# DLST Dihydrolipoyllysine-residue succinyltransferase component of 2-oxoglutarate dehydrogenase complex, mitochondrial, Felis catus

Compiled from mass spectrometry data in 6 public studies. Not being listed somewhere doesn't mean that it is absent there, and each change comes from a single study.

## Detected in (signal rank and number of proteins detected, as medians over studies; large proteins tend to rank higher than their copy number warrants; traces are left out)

  oocytes; no. 21 of 3200 (1 study)
  brain; no. 140 of 1300 (1 study)
  heart; no. 110 of 530 (1 study)
  urine; no. 79 of 200 (1 study)
  renal cortex; no. 300 of 2600 (1 study)
  skeletal muscle; no. 270 of 2100 (1 study)
  renal medulla; no. 580 of 2400 (1 study)
  connective tissue; no. 540 of 1800 (1 study)
  adipose tissue; no. 240 of 350 (1 study)